Title: Plasmodium falciparum PF3D7_1362200, RuvB-like helicase

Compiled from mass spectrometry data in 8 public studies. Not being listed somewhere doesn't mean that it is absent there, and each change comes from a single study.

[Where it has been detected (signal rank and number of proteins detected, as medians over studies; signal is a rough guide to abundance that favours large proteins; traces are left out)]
asexual blood stage (Plasmodium falciparum with Homo sapiens)	rank 370 of 5900 (1 study)
gametocytes	rank 340 of 4300 (1 study)
cultured cells	rank 410 of 3800 (2 studies, 390 to 420)
cultured cells (Plasmodium falciparum with Homo sapiens)	rank 460 of 2500 (1 study)
stage V gametocytes	rank 610 of 2300 (1 study)

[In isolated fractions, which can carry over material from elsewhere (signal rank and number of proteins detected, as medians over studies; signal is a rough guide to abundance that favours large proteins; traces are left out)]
gametocytes, 45-60% sucrose fraction	rank 280 of 1700 (1 study)
gametocytes, 35-45% sucrose fraction	rank 400 of 1700 (1 study)
gametocytes, 25-35% sucrose fraction	rank 460 of 1600 (1 study)

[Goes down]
Plasmodium falciparum IGP2 gametocytes in cultured human red blood cells; DPL deletion vs wild type, day 6: 1.5x (n=4)
Plasmodium falciparum IGP2 gametocytes in cultured human red blood cells; DPL deletion vs wild type, day 9: 2x (n=4)
Plasmodium falciparum IGP2 gametocytes in cultured human red blood cells; DPL deletion vs wild type, day 12: 2.4x (n=4)

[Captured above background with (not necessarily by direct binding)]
GFP-trap pull-downs from nuclear extract of mixed-stage asexual Plasmodium falciparum 3D7 parasites; PHD2-GFP pull-down vs control beads: 7.1x (n=4)
GFP-trap pull-downs from nuclear extract of mixed-stage asexual Plasmodium falciparum 3D7 parasites; BDP1-GFP pull-down vs control beads: 4.9x (n=4)
GFP-trap pull-downs from nuclear extract of mixed-stage asexual Plasmodium falciparum 3D7 parasites; PF3D7_0306100-GFP pull-down vs control beads: 5x (n=4)
GFP-trap pull-downs from nuclear extract of mixed-stage asexual Plasmodium falciparum 3D7 parasites; PF3D7_1225200-GFP pull-down vs control beads: 7.7x (n=4); this study has 2 more such comparisons
streptavidin pull-downs from schizont-stage Plasmodium falciparum NF54 parasites cultured in human erythrocytes; PfSAMS-GFP-BirA pull-down vs wild-type NF54 control pull-down: 7x (n=3)